Bos taurus CFD Complement factor D

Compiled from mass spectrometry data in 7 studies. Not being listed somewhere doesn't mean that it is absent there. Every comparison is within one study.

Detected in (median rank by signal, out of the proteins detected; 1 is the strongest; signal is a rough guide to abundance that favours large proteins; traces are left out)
  blood serum; #140 of 400 (1 study)
  kefir (microbial community with Bos taurus); #210 of 390 (1 study)
  cottage cheese (microbial community with Bos taurus); #300 of 700 (1 study)
  milk; #240 of 410 (2 studies, 210 to 270)
  milk (Bos mutus with Bos taurus); #260 of 410 (1 study)
  yogurt (microbial community with Bos taurus); #330 of 580 (1 study)
  vitreous humor; #460 of 1200 (1 study)
  embryo; #620 of 1700 (1 study)
  kidney; #1500 of 5200 (1 study)
  submandibular gland; #2100 of 3100 (1 study)